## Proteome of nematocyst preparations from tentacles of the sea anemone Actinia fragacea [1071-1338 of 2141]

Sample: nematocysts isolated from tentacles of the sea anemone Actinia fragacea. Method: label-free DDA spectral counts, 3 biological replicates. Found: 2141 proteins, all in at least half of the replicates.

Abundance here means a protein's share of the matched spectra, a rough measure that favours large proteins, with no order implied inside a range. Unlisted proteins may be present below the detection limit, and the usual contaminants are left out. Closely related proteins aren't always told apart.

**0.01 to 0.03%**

| Gene | Protein id | Description |
| --- | --- | --- |
| LOC116286329 | A0A6P8GWN3 | RING-type E3 ubiquitin transferase |
| LOC116286644 | A0A6P8H8H6 | NADH dehydrogenase [ubiquinone] 1 alpha subcomplex subunit 5-like |
| LOC116286657 | A0A6P8H049 | Ubiquitin-like modifier-activating enzyme ATG7 |
| LOC116286765 | A0A6P8H0H0 | Uncharacterized protein LOC116286765 |
| LOC116286839 | A0A6P8H1K7 | Zyxin |
| LOC116286881 | A0A6P8GYN9 | Small ribosomal subunit protein uS12 |
| LOC116287091 | A0A6P8H1P1 | Dedicator of cytokinesis protein 1-like |
| LOC116287167 | A0A6P8GZS5 | Uncharacterized protein LOC116287167 |
| LOC116287316 | A0A6P8H322 | Elongin-B |
| LOC116287345 | A0A6P8HB33 | Tripeptidyl-peptidase 1 |
| LOC116287539 | A0A6P8H390 | 2-hydroxyacyl-CoA lyase 2 |
| LOC116287747 | A0A6P8H1M2 | Uncharacterized protein LOC116287747 |
| LOC116287880 | A0A6P8H4U7 | Glutathione hydrolase 1 proenzyme-like |
| LOC116287896 | A0A6P8H4V5 | Complement component 1 Q subcomponent-binding protein, mitochondrial-like |
| LOC116287952 | A0A6P8HD93 | Glucosidase 2 subunit beta |
| LOC116287995 | A0A6P8H2E7 | RNA helicase aquarius-like |
| LOC116288024 | A0A6P8H562 | GPI-anchored protein pfl2 |
| LOC116288032 | A0A6P8H2I2 | Metalloendopeptidase |
| LOC116288041 | A0A6P8H2I7 | Enoyl-[acyl-carrier-protein] reductase, mitochondrial |
| LOC116288201 | A0A6P8HE19 | NADH dehydrogenase [ubiquinone] 1 beta subcomplex subunit 8, mitochondrial-like |
| LOC116288257 | A0A6P8H3F4 | methylcrotonoyl-CoA carboxylase |
| LOC116288458 | A0A6P8H6Y4 | Ras-related protein Rab-10-like |
| LOC116288480 | A0A6P8H6L8 | Uncharacterized protein LOC116288480 isoform X1 |
| LOC116288498 | A0A6P8HF14 | Uncharacterized protein LOC116288498 isoform X1 |
| LOC116288513 | A0A6P8HEY4 | Proteasome subunit alpha type |
| LOC116288521 | A0A6P8HF40 | Uncharacterized protein LOC116288521 |
| LOC116288782 | A0A6P8H534 | UDP-glucose 4-epimerase |
| LOC116289226 | A0A6P8H6F5 | Uncharacterized protein LOC116289226 isoform X1 |
| LOC116289244 | A0A6P8HA04 | Ubiquitin carboxyl-terminal hydrolase |
| LOC116289344 | A0A6P8H991 | Cytochrome P450 3A2-like |
| LOC116289400 | A0A6P8HAK0 | Ras-related protein Rab-21 |
| LOC116289403 | A0A6P8HHX5 | calcium/calmodulin-dependent protein kinase |
| LOC116289584 | A0A6P8HII7 | Membrane-associated progesterone receptor component 1-like |
| LOC116289658 | A0A6P8HIQ0 | Protein-L-isoaspartate(D-aspartate) O-methyltransferase |
| LOC116289674 | A0A6P8HA79 | Syntaxin-like |
| LOC116289777 | A0A6P8HAF5 | RNA helicase |
| LOC116289846 | A0A6P8HAK7 | Uncharacterized protein LOC116289846 isoform X1 |
| LOC116289893 | A0A6P8HC41 | Uncharacterized protein LOC116289893 |
| LOC116289970 | A0A6P8HJL8 | Large ribosomal subunit protein eL33 |
| LOC116290024 | A0A6P8HCP8 | Biliverdin reductase A-like |
| LOC116290082 | A0A6P8HJR0 | Ras-related protein Rab |
| LOC116290350 | A0A6P8HDU1 | Malectin-A-like |
| LOC116290469 | A0A6P8HCJ3 | Cytochrome P450 3A4-like isoform X1 |
| LOC116290533 | A0A6P8HLG2 | Metalloendopeptidase |
| LOC116290559 | A0A6P8HEP5 | Peptidyl-glycine alpha-amidating monooxygenase B-like isoform X1 |
| LOC116290833 | A0A6P8HMD4 | Uncharacterized protein LOC116290833 |
| LOC116290837 | A0A6P8HDP3 | Nuclear pore membrane glycoprotein 210-like |
| LOC116290842 | A0A6P8HFQ7 | Uncharacterized protein LOC116290842 |
| LOC116290884 | A0A6P8HFV9 | Phospholipase A2 |
| LOC116290999 | A0A6P8HE49 | Metalloendopeptidase |
| LOC116291179 | A0A6P8HNG7 | Hatching enzyme-like |
| LOC116291215 | A0A6P8HER0 | dynein beta chain, ciliary-like |
| LOC116291322 | A0A6P8HNZ9 | Phosphatidylinositol-binding clathrin assembly protein LAP-like |
| LOC116291399 | A0A6P8HP70 | Mitochondrial 2-oxoglutarate/malate carrier protein |
| LOC116291513 | A0A6P8HPF7 | ATP-binding cassette sub-family E member 1-like |
| LOC116291517 | A0A6P8HHV1 | Signal peptidase complex subunit 3 |
| LOC116291699 | A0A6P8HQ49 | AMP deaminase |
| LOC116291718 | A0A6P8HIT8 | Uncharacterized protein LOC116291718 |
| LOC116291760 | A0A6P8HIY7 | phosphoethanolamine N-methyltransferase |
| LOC116291958 | A0A6P8HF54 | Uncharacterized protein LOC116291958 |
| LOC116291989 | A0A6P8HGW6 | coproporphyrinogen oxidase |
| LOC116291996 | A0A6P8HGW9 | Uncharacterized protein LOC116291996 |
| LOC116292085 | A0A6P8HRC1 | Probable S-adenosylmethionine-dependent methyltransferase At5g38780 isoform X1 |
| LOC116292097 | A0A6P8HRE5 | Mitochondrial import receptor subunit TOM70-like |
| LOC116292256 | A0A6P8HG63 | phenylalanine 4-monooxygenase |
| LOC116292260 | A0A6P8HRT1 | Xaa-Pro aminopeptidase 1-like |
| LOC116292470 | A0A6P8HSK7 | RNA-binding protein 39-like isoform X1 |
| LOC116292502 | A0A6P8HH17 | Uncharacterized protein LOC116292502 |
| LOC116292565 | A0A6P8HH86 | Endonuclease/exonuclease/phosphatase family domain-containing protein 1 |
| LOC116292763 | A0A6P8HTG2 | Uncharacterized protein LOC116292763 |
| LOC116292862 | A0A6P8HTY2 | protein O-GlcNAcase |
| LOC116292902 | A0A6P8HU10 | Phosphatidylserine lipase ABHD16A-like |
| LOC116293307 | A0A6P8HVF3 | Cathepsin B-like |
| LOC116293392 | A0A6P8HJW5 | Uncharacterized protein LOC116293392 |
| LOC116293470 | A0A6P8HNY8 | Formin-like protein 5 isoform X1 |
| LOC116293513 | A0A6P8HKB1 | Dihydropyrimidine dehydrogenase |
| LOC116293583 | A0A6P8HWD1 | Eukaryotic translation initiation factor 3 subunit H |
| LOC116293595 | A0A6P8HW80 | Uridylate-specific endoribonuclease |
| LOC116293598 | A0A6P8HPC0 | Carbonic anhydrase |
| LOC116293605 | A0A6P8HKL3 | protein-serine/threonine phosphatase |
| LOC116293620 | A0A6P8HPE6 | Glyoxalase domain-containing protein 4-like |
| LOC116293681 | A0A6P8HMS7 | Aldehyde dehydrogenase family 16 member A1-like |
| LOC116293720 | A0A6P8HWK7 | Coatomer subunit zeta |
| LOC116293737 | A0A6P8HPQ4 | ADP-ribosylation factor-like protein 3 |
| LOC116293938 | A0A6P8HQC0 | DNA-directed RNA polymerases I, II, and III subunit RPABC3 |
| LOC116294063 | A0A6P8HQR9 | Vacuolar protein sorting-associated protein 33A-like |
| LOC116294083 | A0A6P8HXS9 | Synaptic functional regulator FMR1-like |
| LOC116294132 | A0A6P8HR13 | Toll-interacting protein-like |
| LOC116294135 | A0A6P8HR17 | CUGBP Elav-like family member 2 |
| LOC116294148 | A0A6P8HY65 | GDP-L-fucose synthase |
| LOC116294167 | A0A6P8HY84 | Cysteine--tRNA ligase, cytoplasmic |
| LOC116294223 | A0A6P8HYD9 | Peroxisomal multifunctional enzyme type 2 |
| LOC116294269 | A0A6P8HYE6 | Uncharacterized protein LOC116294269 |
| LOC116294379 | A0A6P8HRS7 | Eukaryotic translation initiation factor 5 |
| LOC116294531 | A0A6P8HZH9 | V-type proton ATPase subunit G |
| LOC116294883 | A0A6P8I0M1 | Trichohyalin-like isoform X1 |
| LOC116294898 | A0A6P8I0P0 | Striatin-like |
| LOC116295068 | A0A6P8HT92 | Calcium-regulated heat stable protein 1-like |
| LOC116295210 | A0A6P8HR35 | Uncharacterized protein LOC116295210 |
| LOC116295216 | A0A6P8HR40 | Calcineurin subunit B type 1 |
| LOC116295243 | A0A6P8I1Z0 | UDP-glucuronosyltransferase 1-2-like isoform X1 |
| LOC116295498 | A0A6P8I2Y0 | A disintegrin and metalloproteinase with thrombospondin motifs 16-like |
| LOC116295501 | A0A6P8I2R6 | Ubiquitin-like-conjugating enzyme ATG3 |
| LOC116295526 | A0A6P8I321 | DNA-directed RNA polymerase subunit |
| LOC116295763 | A0A6P8I3Q5 | Integrin-linked protein kinase-like |
| LOC116295802 | A0A6P8HW68 | Ras-related protein Rab-25 |
| LOC116295867 | A0A6P8HWF5 | Programmed cell death protein 6 |
| LOC116295876 | A0A6P8I444 | Osteoclast-stimulating factor 1 |
| LOC116295890 | A0A6P8HTJ0 | Reticulocalbin-3 |
| LOC116295942 | A0A6P8HWL4 | Nucleolar protein 58 |
| LOC116295973 | A0A6P8HWS3 | ATP synthase-coupling factor 6, mitochondrial-like |
| LOC116295976 | A0A6P8I4V7 | alpha-L-fucosidase |
| LOC116295997 | A0A6P8I4X6 | Myotubularin-related protein 13-like |
| LOC116296118 | A0A6P8I5A1 | CAP-Gly domain-containing linker protein 1-like |
| LOC116296175 | A0A6P8HUC3 | Titin-like isoform X1 |
| LOC116296352 | A0A6P8HXZ4 | 60S ribosomal protein L32 |
| LOC116296445 | A0A6P8I5Q9 | NudC domain-containing protein 1 |
| LOC116296480 | A0A6P8HYG9 | Surfeit locus protein 4 homolog |
| LOC116296482 | A0A6P8I5U8 | Allograft inflammatory factor 1-like isoform X1 |
| LOC116296497 | A0A6P8I5W7 | Coiled-coil domain-containing protein 93 |
| LOC116296548 | A0A6P8I620 | Serine/arginine-rich splicing factor 2 |
| LOC116296629 | A0A6P8HYQ5 | Diacylglycerol kinase |
| LOC116296732 | A0A6P8I6K1 | 10 kDa heat shock protein, mitochondrial |
| LOC116296867 | A0A6P8HWQ9 | Nucleoredoxin |
| LOC116297031 | A0A6P8I8P1 | N(G),N(G)-dimethylarginine dimethylaminohydrolase 1-like |
| LOC116297128 | A0A6P8I926 | Ribosomal protein L37 |
| LOC116297144 | A0A6P8I0V7 | Fibronectin type-III domain-containing protein 3A-like |
| LOC116297151 | A0A6P8I7Y4 | Steroid hormone receptor ERR2-like |
| LOC116297156 | A0A6P8I0D5 | ATP synthase subunit g, mitochondrial-like |
| LOC116297301 | A0A6P8I8H4 | Protein LONG AFTER FAR-RED 3-like |
| LOC116297361 | A0A6P8I8M2 | Ubiquitin-conjugating enzyme E2 variant 1-like |
| LOC116297587 | A0A6P8IAI1 | histidine--tRNA ligase |
| LOC116297633 | A0A6P8HZE5 | Epidermal retinol dehydrogenase 2-like |
| LOC116297737 | A0A6P8I2Y9 | Elastase-1-like |
| LOC116297751 | A0A6P8IAZ9 | Microtubule-associated protein 1B-like |
| LOC116297767 | A0A6P8IB07 | SLIT-ROBO Rho GTPase-activating protein 1-like |
| LOC116297790 | A0A6P8IB23 | Ankyrin repeat domain-containing protein 13D-like |
| LOC116298033 | A0A6P8I442 | Eukaryotic peptide chain release factor GTP-binding subunit ERF3A-like |
| LOC116298089 | A0A6P8I3D3 | Uncharacterized protein LOC116298089 |
| LOC116298099 | A0A6P8I3B0 | Prosaposin-like |
| LOC116298176 | A0A6P8IC04 | Ras-related protein Rab-3-like |
| LOC116298247 | A0A6P8I3R2 | mannose-1-phosphate guanylyltransferase |
| LOC116298300 | A0A6P8IC80 | BTB and MATH domain-containing protein 36-like |
| LOC116298505 | A0A6P8I2V1 | UV excision repair protein RAD23 |
| LOC116298743 | A0A6P8I749 | 26S proteasome non-ATPase regulatory subunit 6 |
| LOC116298834 | A0A6P8IC78 | Elongin-C |
| LOC116298841 | A0A6P8I7I8 | Vacuolar protein sorting-associated protein 29 |
| LOC116298975 | A0A6P8I663 | 26S proteasome non-ATPase regulatory subunit 7 |
| LOC116298996 | A0A6P8I4G8 | Presequence protease, mitochondrial |
| LOC116299008 | A0A6P8I4J1 | H/ACA ribonucleoprotein complex subunit |
| LOC116299051 | A0A6P8I4Q3 | Deleted in malignant brain tumors 1 protein-like |
| LOC116299201 | A0A6P8I6U1 | Gelsolin-like protein 2 |
| LOC116299297 | A0A6P8ICZ3 | Epsin-2-like |
| LOC116299490 | A0A6P8IA25 | Deoxynucleoside triphosphate triphosphohydrolase SAMHD1-like |
| LOC116299521 | A0A6P8ID89 | Uncharacterized protein LOC116299521 |
| LOC116299581 | A0A6P8I695 | Mammalian ependymin-related protein 1-like |
| LOC116299598 | A0A6P8I7X4 | MAP/microtubule affinity-regulating kinase 3 |
| LOC116299823 | A0A6P8I8L1 | Counting factor 60-like |
| LOC116299887 | A0A6P8IDP2 | Plexin-A4-like |
| LOC116299947 | A0A6P8IDS2 | Regulator of nonsense transcripts 1-like |
| LOC116300011 | A0A6P8IER8 | Folate receptor gamma-like |
| LOC116300037 | A0A6P8IBI0 | Basic leucine zipper and W2 domain-containing protein 1-like |
| LOC116300045 | A0A6P8IBI6 | non-specific serine/threonine protein kinase |
| LOC116300047 | A0A6P8I9G1 | Cytochrome c oxidase subunit NDUFA4-like |
| LOC116300054 | A0A6P8IDX1 | Calmodulin-like |
| LOC116300117 | A0A6P8I867 | Protein PRY1-like |
| LOC116300220 | A0A6P8IA06 | Uncharacterized protein LOC116300220 |
| LOC116300290 | A0A6P8IE83 | Nucleoredoxin-like protein 2 |
| LOC116300307 | A0A6P8IEZ3 | Beta-arrestin-1-like isoform X1 |
| LOC116300320 | A0A6P8IE98 | 4-trimethylaminobutyraldehyde dehydrogenase-like |
| LOC116300537 | A0A6P8ICH8 | legumain |
| LOC116300614 | A0A6P8IF78 | Cytochrome b-c1 complex subunit Rieske, mitochondrial |
| LOC116300634 | A0A6P8IFA0 | Collagen alpha-1(XII) chain-like |
| LOC116300715 | A0A6P8IFM6 | Mitochondrial substrate carrier family protein V-like |
| LOC116300735 | A0A6P8IFK0 | Uncharacterized protein LOC116300735 |
| LOC116300756 | A0A6P8IFK8 | Skeletal aspartic acid-rich protein 2-like isoform X1 |
| LOC116300773 | A0A6P8IFN4 | Mitogen-activated protein kinase kinase kinase kinase |
| LOC116300816 | A0A6P8IFX9 | Ras-related GTP-binding protein C-like |
| LOC116300856 | A0A6P8IG09 | Cytochrome P450 monooxygenase aclC-like |
| LOC116300990 | A0A6P8IGD7 | Tubulin alpha chain |
| LOC116301021 | A0A6P8IGN3 | Taurochenodeoxycholic 6 alpha-hydroxylase-like |
| LOC116301187 | A0A6P8IH33 | Bifunctional epoxide hydrolase 2-like |
| LOC116301410 | A0A6P8IHP3 | Aminomethyltransferase |
| LOC116301665 | A0A6P8III9 | E3 ubiquitin-protein ligase TRIM71-like |
| LOC116301682 | A0A6P8IID1 | AP-3 complex subunit delta |
| LOC116301733 | A0A6P8IJT1 | Hypoxanthine phosphoribosyltransferase |
| LOC116301758 | A0A6P8IJ43 | Eukaryotic translation initiation factor 3 subunit F |
| LOC116301837 | A0A6P8IJ01 | 26S proteasome regulatory subunit 8 |
| LOC116301958 | A0A6P8IJU3 | Mannosyl-oligosaccharide glucosidase |
| LOC116301977 | A0A6P8IJP9 | Actin-binding LIM protein 3-like |
| LOC116301978 | A0A6P8IJX4 | N-acetyl-D-glucosamine kinase |
| LOC116302059 | A0A6P8IL08 | Histone H1-delta-like |
| LOC116302132 | A0A6P8IJX3 | Uncharacterized protein LOC116302132 |
| LOC116302235 | A0A6P8IKY2 | Cholesterol 24-hydroxylase |
| LOC116302340 | A0A6P8IL35 | tRNA wybutosine-synthesizing protein 5-like |
| LOC116302372 | A0A6P8IL34 | Sorting nexin-8-like |
| LOC116302489 | A0A6P8IMP8 | Angiotensin-converting enzyme |
| LOC116302595 | A0A6P8IN43 | Iodotyrosine deiodinase |
| LOC116302616 | A0A6P8IN64 | Thioredoxin domain-containing protein 16-like |
| LOC116302758 | A0A6P8IMF4 | Sterol carrier protein 2 |
| LOC116302769 | A0A6P8INQ6 | Probable splicing factor, arginine/serine-rich 7 |
| LOC116302944 | A0A6P8IPC6 | Coiled-coil domain-containing protein CG32809-like isoform X1 |
| LOC116303125 | A0A6P8IN39 | Filamin-A-like |
| LOC116303129 | A0A6P8INL1 | Probable glycerol kinase |
| LOC116303170 | A0A6P8INX1 | Radixin-like |
| LOC116303235 | A0A6P8INH3 | Flagellar radial spoke protein 2-like |
| LOC116303248 | A0A6P8IQS4 | Heterogeneous nuclear ribonucleoprotein A1-like 2 isoform X1 |
| LOC116303291 | A0A6P8IP58 | Sorting nexin-5-like |
| LOC116303315 | A0A6P8IR03 | 60S ribosomal protein L37a-like |
| LOC116303695 | A0A6P8IRZ1 | Uncharacterized protein LOC116303695 |
| LOC116303734 | A0A6P8IS67 | Heterogeneous nuclear ribonucleoprotein U-like protein 1 |
| LOC116303777 | A0A6P8ISN6 | omega-amidase |
| LOC116303810 | A0A6P8IQT7 | Heterogeneous nuclear ribonucleoprotein L-like |
| LOC116303973 | A0A6P8IT75 | FACT complex subunit |
| LOC116304115 | A0A6P8IRP1 | Protein DEK-like |
| LOC116304386 | A0A6P8IS35 | glutamate--cysteine ligase |
| LOC116304392 | A0A6P8IUX8 | Microtubule-actin cross-linking factor 1-like |
| LOC116304561 | A0A6P8IVM3 | Delta-1-pyrroline-5-carboxylate synthase |
| LOC116304682 | A0A6P8ITQ9 | NADH dehydrogenase [ubiquinone] flavoprotein 1, mitochondrial |
| LOC116304740 | A0A6P8IWN3 | Alpha-N-acetylglucosaminidase |
| LOC116304789 | A0A6P8ITA0 | Glutathione hydrolase 1 proenzyme-like |
| LOC116304817 | A0A6P8ITV8 | dCMP deaminase |
| LOC116304821 | A0A6P8ITD0 | tRNA (uracil(54)-C(5))-methyltransferase |
| LOC116305016 | A0A6P8IUG2 | Tetraspanin |
| LOC116305143 | A0A6P8IV62 | Inosine-5'-monophosphate dehydrogenase |
| LOC116305218 | A0A6P8IUH2 | Cystathionine beta-synthase |
| LOC116305325 | A0A6P8IVQ3 | Uncharacterized protein LOC116305325 |
| LOC116305382 | A0A6P8IV04 | Heat shock factor protein-like isoform X1 |
| LOC116305451 | A0A6P8IZM9 | Proteasome subunit alpha type |
| LOC116305489 | A0A6P8IW74 | E3 ubiquitin-protein ligase TRIM71-like |
| LOC116305713 | A0A6P8J027 | Cathepsin L1-like |
| LOC116305844 | A0A6P8IX13 | Lysine-specific demethylase rbr-2 |
| LOC116305851 | A0A6P8IWC8 | Uncharacterized protein LOC116305851 isoform X1 |
| LOC116306328 | A0A6P8IYH9 | Uncharacterized protein LOC116306328 |
| LOC116306334 | A0A6P8J3R6 | alpha-mannosidase |
| LOC116306418 | A0A6P8IY05 | Calretinin-like isoform X1 |
| LOC116306484 | A0A6P8IZ12 | Glycerol-3-phosphate dehydrogenase |
| LOC116306644 | A0A6P8IZF9 | Translocon-associated protein subunit beta |
| LOC116306782 | A0A6P8IZV0 | D-3-phosphoglycerate dehydrogenase |
| LOC116306791 | A0A6P8IZ07 | Fibropellin-1-like isoform X1 |
| LOC116306838 | A0A6P8J042 | Copine-3 |
| LOC116306879 | A0A6P8IZD5 | Epoxide hydrolase 1-like |
| LOC116306886 | A0A6P8J088 | Protein unc-45 homolog B |
| LOC116307079 | A0A6P8IZV8 | Ectonucleoside triphosphate diphosphohydrolase 1-like |
| LOC116307083 | A0A6P8J528 | Ectonucleoside triphosphate diphosphohydrolase 1-like |
| LOC116307225 | A0A6P8J092 | Apoptosis-inducing factor 3-like isoform X1 |
| LOC116307243 | A0A6P8J8A0 | Uncharacterized protein LOC116307243 |
| LOC116307297 | A0A6P8J610 | WASH complex subunit 4-like |
| LOC116307413 | A0A6P8J6K9 | Uncharacterized protein LOC116307413 |
| LOC116307479 | A0A6P8J1X6 | Actin-related protein 2/3 complex subunit 3 |
| LOC116307496 | A0A6P8J6W4 | Receptor expression-enhancing protein |
| LOC116307680 | A0A6P8J1N3 | Acidic mammalian chitinase-like |
| LOC116307862 | A0A6P8J271 | ABC transporter G family member 28-like |
| LOC116307866 | A0A6P8J369 | UDP-N-acetylglucosamine diphosphorylase |
| LOC116307970 | A0A6P8JC04 | Phosphoinositide phospholipase C |
| LOC116308041 | A0A6P8J2P2 | Acetyl-CoA carboxylase-like |
| LOC116308233 | A0A6P8J478 | Prefoldin subunit 6-like |
| LOC116308236 | A0A6P8J4C0 | peptidylprolyl isomerase |
| LOC116308508 | A0A6P8JEH2 | Uncharacterized protein LOC116308508 |
| LOC116308544 | A0A6P8J5A1 | Transmembrane emp24 domain-containing protein |
| LOC116308631 | A0A6P8J5J1 | Protein HID1-like |
| LOC116308642 | A0A6P8J5K9 | D-erythrulose reductase-like |
| LOC116308910 | A0A6P8JG78 | Nuclear protein localization protein 4 homolog |
| LOC116308911 | A0A6P8J5A9 | thiopurine S-methyltransferase |
| LOC116308942 | A0A6P8J5D3 | Maestro heat-like repeat-containing protein family member 1 |
| LOC116308966 | A0A6P8JGD9 | Poly(U)-binding-splicing factor PUF60-like isoform X1 |
| LOC116308981 | A0A6P8J6G1 | Uncharacterized protein LOC116308981 |
| LOC116308988 | A0A6P8J6I9 | Arginine kinase-like |